LRRC53 Leucine-rich repeat-containing protein 53, Homo sapiens

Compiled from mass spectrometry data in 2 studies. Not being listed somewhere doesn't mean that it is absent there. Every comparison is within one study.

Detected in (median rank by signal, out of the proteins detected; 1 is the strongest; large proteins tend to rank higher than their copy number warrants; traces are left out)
temporal lobe; rank 1800 of 3800 (1 study)
MRC-5 cells (Homo sapiens with Simian adenovirus Y25 with Severe acute respiratory syndrome coronavirus 2); rank 3800 of 5900 (1 study)
MRC-5 cells; rank 4000 of 5900 (1 study)